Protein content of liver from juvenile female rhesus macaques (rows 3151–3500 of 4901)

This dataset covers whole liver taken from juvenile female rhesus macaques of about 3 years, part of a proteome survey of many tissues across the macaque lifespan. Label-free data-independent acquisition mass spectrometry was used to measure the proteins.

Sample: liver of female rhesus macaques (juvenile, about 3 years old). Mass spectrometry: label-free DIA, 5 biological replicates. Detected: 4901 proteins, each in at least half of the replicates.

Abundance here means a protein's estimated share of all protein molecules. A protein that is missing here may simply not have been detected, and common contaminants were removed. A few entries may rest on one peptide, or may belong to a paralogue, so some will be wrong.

VKORC1L1 – vitamin-K-epoxide reductase (warfarin-sensitive) | 8.7 ppm
RAB27A – small monomeric GTPase | 8.7 ppm
ARFGEF2 – ADP ribosylation factor guanine nucleotide exchange factor 2 | 8.6 ppm
PALMD – Palmdelphin | 8.6 ppm
F7H5T4 | 8.6 ppm
A0A1D5Q7M1 | 8.6 ppm
HSBP1 – Heat shock factor-binding protein 1 | 8.6 ppm
BCS1L – Mitochondrial chaperone BCS1 | 8.6 ppm
TPPP – Tubulin polymerization-promoting protein | 8.6 ppm, seen in 4 of 5
EGK_13616 – General transcription factor II-I | 8.6 ppm
VIPR1 – Vasoactive intestinal polypeptide receptor 1 | 8.6 ppm
EPN3 – Epsin 3 | 8.6 ppm
EPS15 – Epidermal growth factor receptor pathway substrate 15 | 8.6 ppm
PPP6R1 – Protein phosphatase 6 regulatory subunit 1 | 8.6 ppm
PPP6R2 – Protein phosphatase 6 regulatory subunit 2 | 8.6 ppm
CIAO2A – Cytosolic iron-sulfur assembly component 2A | 8.5 ppm
TOMM22 – Mitochondrial import receptor subunit TOM22 homolog | 8.5 ppm
F6QKR4 | 8.5 ppm
PLOD3 – procollagen-lysine 5-dioxygenase | 8.5 ppm
EMC4 – ER membrane protein complex subunit 4 | 8.5 ppm
CLDN3 – Claudin | 8.5 ppm
PPP2R5A – Serine/threonine-protein phosphatase 2A 56 kDa regulatory subunit | 8.5 ppm
IRF2BP2 – Interferon regulatory factor 2 binding protein 2 | 8.5 ppm
F7A2P7 – 40-kDa huntingtin-associated protein | 8.5 ppm
A0A1D5RK89 | 8.5 ppm
A0A1D5R4E3 | 8.5 ppm
F6RUW5 | 8.5 ppm
EGK_04487 – WH2 domain-containing protein | 8.5 ppm
COX19 – Cytochrome c oxidase assembly protein COX19 | 8.5 ppm
A0A1D5Q311 | 8.5 ppm
DPH5 – diphthine methyl ester synthase | 8.5 ppm
RPS6KA1 – non-specific serine/threonine protein kinase | 8.5 ppm
SCAMP5 – Secretory carrier-associated membrane protein | 8.5 ppm
PIGK – GPI-anchor transamidase | 8.4 ppm, seen in 4 of 5
PPL – Periplakin | 8.4 ppm
PHKB – Phosphorylase b kinase regulatory subunit | 8.4 ppm
HSPB6 – Heat shock protein beta-6 | 8.4 ppm, seen in 4 of 5
VPS26A – VPS26, retromer complex component A | 8.4 ppm
ACOT7 – palmitoyl-CoA hydrolase | 8.4 ppm, seen in 4 of 5
EGK_13136 – Transcription factor 25 | 8.4 ppm
RBBP7 – Histone-binding protein RBBP7 isoform 2 | 8.4 ppm
TCOF1 – Treacle ribosome biosis factor 1 | 8.4 ppm
STK25 – non-specific serine/threonine protein kinase | 8.4 ppm, seen in 4 of 5
NUP50 – Nuclear pore complex protein Nup50 | 8.4 ppm
LIPA – Lipase | 8.4 ppm
EGK_10349 – Armadillo repeat-containing protein 6 | 8.4 ppm
A0A1D5R6H8 | 8.4 ppm
METAP1 – Methionine aminopeptidase | 8.4 ppm
LAMTOR1 – Ragulator complex protein LAMTOR1 | 8.4 ppm
A0A1D5Q4T1 | 8.4 ppm
ACOX3 – Acyl-coenzyme A oxidase | 8.4 ppm
EGK_20888 – Cullin-4B | 8.4 ppm
MRPL4 – Large ribosomal subunit protein uL4m | 8.4 ppm
ZNF326 – DBIRD complex subunit ZNF326 | 8.4 ppm
NRAS – small monomeric GTPase | 8.4 ppm
GOSR1 – Golgi SNAP receptor complex member 1 | 8.4 ppm
CBX1 – Chromobox 1 | 8.3 ppm
A0A1D5R143 | 8.3 ppm
A0A1D5Q8E6 | 8.3 ppm
CUX1 – Protein CASP | 8.3 ppm, seen in 4 of 5
EXOSC4 – Exosome complex component RRP41 | 8.3 ppm
UCHL3 – Ubiquitin carboxyl-terminal hydrolase | 8.3 ppm
DOCK4 – Dedicator of cytokinesis protein 4 | 8.3 ppm
EGK_21153 – Phosphatidylinositol-glycan-specific phospholipase D | 8.3 ppm
LZIC – Protein LZIC | 8.3 ppm
EGK_07760 – Frataxin, mitochondrial | 8.3 ppm
ARHGEF7 – Rho guanine nucleotide exchange factor 7 | 8.3 ppm
WDR91 – WD repeat-containing protein 91 | 8.3 ppm
UTRN – Utrophin | 8.3 ppm
SPATS2L – SPATS2-like protein isoform a | 8.3 ppm
SORL1 – Sortilin-related receptor | 8.3 ppm
WBP2 – WW domain binding protein 2 | 8.3 ppm
RNMTL1 – RNA methyltransferase-like protein 1 | 8.3 ppm
SREK1 – Splicing regulatory glutamic acid and lysine rich protein 1 | 8.2 ppm
YAP1 – Yes1 associated transcriptional regulator | 8.2 ppm
AGPAT2 – 1-acyl-sn-glycerol-3-phosphate acyltransferase | 8.2 ppm
TMEM214 – Transmembrane protein 214 isoform 1 | 8.2 ppm
A0A1D5RE44 | 8.2 ppm
PTS – 6-pyruvoyl tetrahydrobiopterin synthase | 8.2 ppm
CFP – Properdin | 8.2 ppm
A0A1D5QH53 | 8.2 ppm
LARP4B – La ribonucleoprotein 4B | 8.2 ppm
OSGEPL1 – N(6)-L-threonylcarbamoyladenine synthase | 8.2 ppm
CDC5L – Cell division cycle 5-like protein | 8.2 ppm
F6X366 | 8.2 ppm
SLC17A5 – Sialin | 8.2 ppm
AARS2 – Alanine--tRNA ligase | 8.2 ppm
CGNL1 – Cingulin-like protein 1 | 8.2 ppm
MAGED2 – MAGE family member D2 | 8.2 ppm
A0A1D5R9T0 | 8.2 ppm, seen in 4 of 5
A0A1D5R5I7 | 8.2 ppm
VWF – von Willebrand factor | 8.1 ppm
CYBC1 – Essential for reactive oxygen species protein | 8.1 ppm
LOC106996453 – Aldo-keto reductase family 1 member B10 | 8.1 ppm, seen in 4 of 5
A0A1D5R1D9 | 8.1 ppm
F6ZD52 | 8.1 ppm
MASP1 – Mannan-binding lectin serine protease 1 | 8.1 ppm
A0A1D5QHC6 | 8.1 ppm
CSTF1 – Cleavage stimulation factor subunit 1 | 8.1 ppm, seen in 4 of 5
PPM1G – protein-serine/threonine phosphatase | 8.1 ppm
H1-10 – H1.10 linker histone | 8.1 ppm
PLXNB2 – Plexin-B2 | 8.1 ppm
LSM12 – LSM12 homolog | 8.1 ppm
F7GBC7 | 8.1 ppm
EGK_16133 – ATP-binding cassette sub-family E member 1 | 8.1 ppm, seen in 4 of 5
RABL3 – Rab-like protein 3 | 8.1 ppm
EXOC1 – Exocyst complex component 1 | 8.1 ppm
F6S2N2 | 8.1 ppm
ATP6V1C1 – V-type proton ATPase subunit C | 8.1 ppm
YTHDF3 – YTH domain-containing family protein | 8.1 ppm
A0A1D5QAG2 | 8.1 ppm
F6YNZ9 | 8.1 ppm
F7H5B5 | 8 ppm
A0A1D5RAM7 | 8 ppm
EGK_01867 – Laminin subunit gamma-1 | 8 ppm
AGMO – Alkylglycerol monooxygenase | 8 ppm
VAV2 – Guanine nucleotide exchange factor VAV2 | 8 ppm
KRT7 – Keratin, type II cytoskeletal 7 | 8 ppm
DNAJC1 – DnaJ homolog subfamily C member 1 | 8 ppm
CYP20A1 – Cytochrome P450 family 20 subfamily A member 1 | 8 ppm
ARHGAP17 – Rho GTPase-activating protein 17 | 8 ppm
TTC39C – Tetratricopeptide repeat domain 39C | 8 ppm
NEK9 – Serine/threonine-protein kinase Nek9 | 8 ppm
ERLEC1 – Endoplasmic reticulum lectin | 8 ppm
F6UW16 | 8 ppm
EMC1 – ER membrane protein complex subunit 1 | 8 ppm
ACIN1 – Apoptotic chromatin condensation inducer in the nucleus | 8 ppm
PCTP – Phosphatidylcholine transfer protein | 8 ppm
EGK_04221 – Phospholipase B-like | 8 ppm, seen in 4 of 5
LIMD1 – LIM domain-containing protein 1 | 8 ppm
EGK_19777 – ATP-dependent RNA helicase SUPV3L1, mitochondrial | 7.9 ppm
CCAR1 – Cell division cycle and apoptosis regulator protein 1 | 7.9 ppm
MARCO – Macrophage receptor with collagenous structure | 7.9 ppm
FAM8A1 – Family with sequence similarity 8 member A1 | 7.9 ppm
LEMD2 – LEM domain-containing protein 2 | 7.9 ppm
PMPCA – Mitochondrial-processing peptidase subunit alpha | 7.9 ppm
DENND10 – DENN domain containing 10 | 7.9 ppm
TP53I11 – Tumor protein p53-inducible protein 11 | 7.9 ppm, seen in 4 of 5
MRPS15 – Small ribosomal subunit protein uS15m | 7.9 ppm
LAMB2 – Laminin subunit beta-2 | 7.9 ppm
F6QPG9 | 7.9 ppm
A0A1D5QEL7 | 7.9 ppm
INF2 – Inverted formin-2 | 7.9 ppm
A0A1D5Q2E5 | 7.9 ppm, seen in 4 of 5
WASF2 – Wiskott-Aldrich syndrome protein family member | 7.9 ppm, seen in 4 of 5
MRPL39 – Large ribosomal subunit protein mL39 | 7.9 ppm
TMEM245 – Transmembrane protein 245 | 7.8 ppm
SRSF4 – Serine and arginine rich splicing factor 4 | 7.8 ppm
IGFBP1 – Insulin-like growth factor-binding protein 1 | 7.8 ppm, seen in 3 of 5
F6W2W2 | 7.8 ppm
TRAPPC8 – Trafficking protein particle complex subunit 8 | 7.8 ppm
RAD21 – RAD21 cohesin complex component | 7.8 ppm
ARSB – Arylsulfatase B | 7.8 ppm
EGK_01228 – Threonine--tRNA ligase, mitochondrial | 7.8 ppm
SNCA – Alpha-synuclein | 7.8 ppm
GSTM3 – Glutathione S-transferase | 7.8 ppm
A0A1D5Q2C2 | 7.8 ppm, seen in 4 of 5
EGK_01829 – Sushi domain-containing protein | 7.8 ppm, seen in 3 of 5
F7C5U8 | 7.8 ppm, seen in 3 of 5
FBLN5 – Fibulin-5 | 7.8 ppm
MYG1 – MYG1 exonuclease | 7.8 ppm
A0A1D5Q650 | 7.7 ppm
F6REZ4 | 7.7 ppm
C17orf61 – Transmembrane protein 256 | 7.7 ppm, seen in 3 of 5
SRGAP2 – SLIT-ROBO Rho GTPase-activating protein 2 | 7.7 ppm
GLA – Alpha-galactosidase | 7.7 ppm
EIF2B3 – Translation initiation factor eIF2B subunit gamma | 7.7 ppm
EGK_16371 – OTU deubiquitinase with linear linkage specificity | 7.7 ppm
F6U8Z4 | 7.7 ppm
LONP2 – Lon protease homolog 2, peroxisomal | 7.7 ppm
A0A1D5Q7G4 | 7.7 ppm
F6ZLW0 | 7.7 ppm
GIMAP8 – GTPase IMAP family member 8 | 7.7 ppm
A0A1D5Q875 | 7.7 ppm
LRRC57 – Leucine-rich repeat-containing protein 57 | 7.7 ppm
MRPL44 – Large ribosomal subunit protein mL44 | 7.7 ppm
SART3 – Spliceosome associated factor 3, U4/U6 recycling protein | 7.7 ppm
MAP2K2 – Dual specificity mitogen-activated protein kinase kinase 2 | 7.7 ppm
SAFB2 – Scaffold attachment factor B2 | 7.7 ppm
TBCD – Tubulin-specific chaperone D | 7.7 ppm
RNF114 – E3 ubiquitin-protein ligase RNF114 | 7.6 ppm
GLYR1 – Cytokine-like nuclear factor N-PAC | 7.6 ppm
GEMIN5 – Gem-associated protein 5 | 7.6 ppm
FMNL2 – Formin like 2 | 7.6 ppm, seen in 3 of 5
RAC2 – small monomeric GTPase | 7.6 ppm
DIO1 – Iodothyronine deiodinase | 7.6 ppm
HDGFL2 – Hepatoma-derived growth factor-related protein 2 | 7.6 ppm, seen in 4 of 5
A0A1D5QB80 | 7.6 ppm
SLC25A40 – Mitochondrial glutathione transporter SLC25A40 | 7.6 ppm
F7FC03 | 7.6 ppm, seen in 4 of 5
NUP188 – Nucleoporin NUP188 | 7.6 ppm
OAS3 – 2'-5'-oligoadenylate synthase 3 | 7.6 ppm
ARFGAP1 – ADP-ribosylation factor GTPase-activating protein 1 | 7.6 ppm
FLNC – Filamin C | 7.6 ppm
TIMM21 – Mitochondrial import inner membrane translocase subunit Tim21 | 7.6 ppm
PTBP3 – Polypyrimidine tract-binding protein 3 | 7.6 ppm
EGK_01275 – Acyl-coenzyme A thioesterase THEM4 | 7.6 ppm, seen in 4 of 5
COPS6 – COP9 signalosome complex subunit 6 | 7.6 ppm
TNPO3 – Transportin-3 | 7.6 ppm
PLIN5 – Perilipin | 7.6 ppm
EGK_20445 – non-specific serine/threonine protein kinase | 7.6 ppm
RNF103 – Ring finger protein 103 | 7.6 ppm, seen in 4 of 5
ZC3H15 – Zinc finger CCCH domain-containing protein 15 | 7.6 ppm
ANK2 – Ankyrin 2 | 7.5 ppm
WASHC4 – WASH complex subunit 4 | 7.5 ppm
NDST1 – N-deacetylase and N-sulfotransferase 1 | 7.5 ppm
NUP133 – Nucleoporin 133 | 7.5 ppm
A0A1D5R0S2 | 7.5 ppm
TRADD – Tumor necrosis factor receptor type 1-associated DEATH domain protein | 7.5 ppm
OSTF1 – Osteoclast-stimulating factor 1 | 7.5 ppm
CIAPIN1 – Anamorsin | 7.5 ppm
EXOC4 – Exocyst complex component Sec8 | 7.5 ppm
LXN – Latexin | 7.5 ppm
MTA2 – Metastasis associated 1 family member 2 | 7.5 ppm
ERC1 – ELKS/RAB6-interacting/CAST family member 1 | 7.5 ppm
TGFB1I1 – Transforming growth factor beta-1-induced transcript 1 protein | 7.5 ppm
A0A1D5Q4L7 | 7.5 ppm
SLC44A1 – Choline transporter-like protein | 7.5 ppm, seen in 4 of 5
VPS26B – VPS26, retromer complex component B | 7.5 ppm
LYRM1 – LYR motif containing 1 | 7.5 ppm
CAMSAP3 – Calmodulin regulated spectrin associated protein family member 3 | 7.5 ppm
NHLRC2 – NHL repeat-containing protein 2 | 7.5 ppm
EGK_12043 – RING-box protein 2 | 7.5 ppm, seen in 4 of 5
PPP2R5C – Serine/threonine-protein phosphatase 2A 56 kDa regulatory subunit | 7.5 ppm
LOC694628 – Annexin | 7.5 ppm, seen in 3 of 5
F6UFR3 | 7.4 ppm
SEPTIN6 – Septin | 7.4 ppm
ACP5 – Tartrate-resistant acid phosphatase type 5 | 7.4 ppm
LOC712661 – Perilipin | 7.4 ppm, seen in 4 of 5
REXO2 – Oligoribonuclease, mitochondrial | 7.4 ppm
CCDC93 – Coiled-coil domain-containing protein 93 | 7.4 ppm
A0A1D5Q108 | 7.4 ppm
EGK_05604 – Large ribosomal subunit protein uL30m | 7.4 ppm, seen in 4 of 5
F7BR59 | 7.4 ppm, seen in 4 of 5
SLC31A1 – Copper transport protein | 7.4 ppm
SOWAHC – Sosondowah ankyrin repeat domain family member C | 7.4 ppm
UBE2L6 – E2 ubiquitin-conjugating enzyme | 7.4 ppm
CHD4 – Chromodomain-helicase-DNA-binding protein 4 | 7.4 ppm
PPP6C – Serine/threonine-protein phosphatase | 7.4 ppm
PPIC – Peptidyl-prolyl cis-trans isomerase | 7.4 ppm, seen in 4 of 5
SVIP – Small VCP interacting protein | 7.3 ppm
GTPBP1 – GTP-binding protein 1 | 7.3 ppm
ARHGEF12 – Rho guanine nucleotide exchange factor 12 | 7.3 ppm
CD302 – CD302 antigen | 7.3 ppm
F6V585 | 7.3 ppm
SYAP1 – Synapse-associated protein 1 | 7.3 ppm
EGK_16311 – succinate dehydrogenase | 7.3 ppm, seen in 4 of 5
EGK_02521 – GDP-fucose protein O-fucosyltransferase 1 | 7.3 ppm
IRS1 – Insulin receptor substrate 1 | 7.3 ppm
DOCK1 – Dedicator of cytokinesis 1 | 7.3 ppm
CDK5RAP3 – CDK5 regulatory subunit-associated protein 3 | 7.3 ppm
F6VAQ6 | 7.3 ppm
F1D884 – Anti-quaternary epitope monoclonal antibody heavy chain | 7.3 ppm
A0A1D5Q6T1 | 7.3 ppm
PPIL1 – Peptidyl-prolyl cis-trans isomerase | 7.3 ppm
CC2D1A – Coiled-coil and C2 domain-containing protein 1A | 7.3 ppm
NTAN1 – N-terminal asparagine amidase | 7.3 ppm, seen in 4 of 5
EGLN1 – hypoxia-inducible factor-proline dioxygenase | 7.3 ppm
LOC701547 – Glycine N-acyltransferase-like protein | 7.3 ppm
SH3BP2 – SH3 domain binding protein 2 | 7.3 ppm, seen in 4 of 5
EGK_14763 – Antigen peptide transporter 2 | 7.3 ppm
MPDU1 – Mannose-P-dolichol utilization defect 1 protein | 7.2 ppm
EGK_16402 – Zinc finger RNA-binding protein | 7.2 ppm
ZMPSTE24 – CAAX prenyl protease | 7.2 ppm
SLC38A4 – Solute carrier family 38 member 4 | 7.2 ppm
A0A1D5QGA5 | 7.2 ppm
A0A1D5Q0Q7 – Argininosuccinate synthase | 7.2 ppm
A0A1D5QXN2 | 7.2 ppm
ENDOD1 – Endonuclease domain containing 1 | 7.2 ppm, seen in 4 of 5
A0A1D5Q4X0 | 7.2 ppm, seen in 4 of 5
ATP8B3 – Phospholipid-transporting ATPase | 7.2 ppm, seen in 4 of 5
ZNRF2 – E3 ubiquitin-protein ligase ZNRF2 | 7.2 ppm
ITPR2 – Inositol 1,4,5-trisphosphate receptor | 7.2 ppm
CD53 – Tetraspanin | 7.2 ppm
COG2 – Conserved oligomeric Golgi complex subunit 2 | 7.2 ppm
A0A1D5Q8Z6 | 7.2 ppm
S100A8 – Protein S100 | 7.2 ppm
F6TB74 | 7.2 ppm
EGK_07118 – Thymocyte nuclear protein 1 | 7.2 ppm
GAPVD1 – GTPase-activating protein and VPS9 domain-containing protein 1 | 7.2 ppm
RAP2B – Ras-related protein Rap-2 | 7.2 ppm
CTSS – Cathepsin K | 7.2 ppm
EGK_13748 – Large ribosomal subunit protein bL32m | 7.2 ppm
USP39 – ubiquitinyl hydrolase 1 | 7.2 ppm
A0A1D5QWA3 | 7.2 ppm
ERO1A – ERO1-like protein alpha | 7.1 ppm
SDC4 – Syndecan | 7.1 ppm
ESYT2 – Extended synaptotagmin-2 | 7.1 ppm
KIF1B – plus-end-directed kinesin ATPase | 7.1 ppm
ADA – Adenosine deaminase | 7.1 ppm, seen in 4 of 5
RABEPK – Rab9 effector protein with kelch motifs | 7.1 ppm, seen in 4 of 5
F7GVM8 | 7.1 ppm
RND3 – Rho-related GTP-binding protein RhoE | 7.1 ppm
EGK_04937 – Ras-related protein Rab-17 | 7.1 ppm
EGK_13191 – 1-acyl-sn-glycerol-3-phosphate acyltransferase gamma | 7.1 ppm
DLG3 – Discs large MAGUK scaffold protein 3 | 7.1 ppm
STX5 – Syntaxin-5 | 7.1 ppm
CUL4A – Cullin-4A | 7.1 ppm
ARHGAP18 – Rho GTPase-activating protein 18 | 7.1 ppm
SYVN1 – E3 ubiquitin-protein ligase synoviolin | 7.1 ppm
MRPS9 – Small ribosomal subunit protein uS9m | 7.1 ppm
PBXIP1 – Pre-B-cell leukemia transcription factor-interacting protein 1 | 7.1 ppm
FAM234A – Protein FAM234A | 7.1 ppm
LPGAT1 – Lysophosphatidylglycerol acyltransferase 1 | 7 ppm
SKIC2 – Superkiller complex protein 2 | 7 ppm
NAT1 – arylamine N-acetyltransferase | 7 ppm
EGK_00298 – Rho guanine nucleotide exchange factor 10-like protein | 7 ppm
RAB3GAP2 – RAB3 GTPase activating non-catalytic protein subunit 2 | 7 ppm
RTCA – RNA 3'-terminal phosphate cyclase | 7 ppm
HIKESHI – Protein Hikeshi | 7 ppm
SDC1 – Syndecan | 7 ppm, seen in 4 of 5
A0A1D5QM68 | 7 ppm, seen in 4 of 5
F6V343 | 7 ppm
F7C878 | 7 ppm
PAWR – Pro-apoptotic WT1 regulator | 7 ppm
F7GQ51 | 7 ppm
BOK – Bcl-2-related ovarian killer protein | 6.9 ppm
PPP1R2 – Protein phosphatase 1 regulatory inhibitor subunit 2 | 6.9 ppm
CPD – Carboxypeptidase D | 6.9 ppm, seen in 4 of 5
F6ZJS1 | 6.9 ppm
EGK_04593 – ITPR-interacting domain-containing protein | 6.9 ppm
EGK_10470 – Lipolysis-stimulated lipoprotein receptor | 6.9 ppm
VMP1 – Vacuole membrane protein 1 | 6.9 ppm
CCDC183 – Coiled-coil domain containing 183 | 6.9 ppm, seen in 3 of 5
UBR4 – Ubiquitin protein ligase E3 component n-recognin 4 | 6.9 ppm
DIP2B – Disco interacting B | 6.9 ppm
CSNK1D – non-specific serine/threonine protein kinase | 6.9 ppm
DO – NAD(P)(+)--arginine ADP-ribosyltransferase | 6.9 ppm
TACO1 – Translational activator of cytochrome c oxidase 1 | 6.9 ppm
A0A1D5QLD7 | 6.9 ppm
MTFR1L – Mitochondrial fission regulator | 6.9 ppm
EGK_03871 – Protein MON2 homolog | 6.9 ppm
CDC34 – E2 ubiquitin-conjugating enzyme | 6.9 ppm
ATP6V0A1 – V-type proton ATPase subunit a | 6.9 ppm
MSMO1 – C-4 methylsterol oxidase isoform 1 | 6.9 ppm
RHOG – Rho-related GTP-binding protein RhoG | 6.8 ppm
A0A1D5QLS5 | 6.8 ppm
CTPS2 – CTP synthase | 6.8 ppm
ICAM1 – Intercellular adhesion molecule 1 | 6.8 ppm
SPTBN2 – Spectrin beta chain | 6.8 ppm
A0A1D5Q585 | 6.8 ppm
NDUFAF2 – Mimitin, mitochondrial | 6.8 ppm
RIC8A – Synembryn | 6.8 ppm
A0A1D5R698 | 6.8 ppm
MARCHF5 – E3 ubiquitin-protein ligase MARCHF5 | 6.8 ppm
NUP98 – Nuclear pore complex protein Nup98-Nup96 | 6.8 ppm
GMDS – GDP-mannose 4,6 dehydratase | 6.8 ppm
A0A1D5QQR2 | 6.8 ppm
MMS19 – MMS19 nucleotide excision repair protein | 6.8 ppm
F6SPJ4 | 6.8 ppm